PDLIM7 (PDZ and LIM domain protein 7), Gallus gallus [Q679P3]

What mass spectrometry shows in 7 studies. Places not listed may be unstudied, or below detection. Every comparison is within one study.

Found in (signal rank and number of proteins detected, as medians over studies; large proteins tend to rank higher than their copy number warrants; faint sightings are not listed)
bursa of Fabricius (Gallus gallus with Reticuloendotheliosis virus) — rank 520 of 5600 (1 study)
embryonic fibroblasts — rank 660 of 2300 (1 study)
chondrogenic micromass culture — rank 1200 of 5900 (1 study)
midbrain — rank 2300 of 5800 (1 study)
liver — rank 3200 of 5300 (1 study)
brain — rank 3900 of 6300 (1 study)

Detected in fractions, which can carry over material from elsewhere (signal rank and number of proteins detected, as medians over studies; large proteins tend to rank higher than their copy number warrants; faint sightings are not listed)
DT40 cells, chromatin — rank 1300 of 5700 (1 study)

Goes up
day 6 vs day 1 of chondrogenic culture [chondrogenic micromass cultures from chicken embryonic limb bud chondroprogenitor cells]: 1.8× (n=3)